# Glycine max Translocon-associated protein subunit beta (C6SZZ1)

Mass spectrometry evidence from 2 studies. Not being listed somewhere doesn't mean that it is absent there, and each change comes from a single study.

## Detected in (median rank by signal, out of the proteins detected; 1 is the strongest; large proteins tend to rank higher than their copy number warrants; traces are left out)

* root [#1500 of 5500 (1 study)]
* radicle [#1700 of 3100 (1 study)]

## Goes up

* flooding (2 days) vs non-flooded, in wild type [roots including hypocotyl of 4-day-old soybean seedlings, cultivar Enrei]: 1.6-fold (n=3)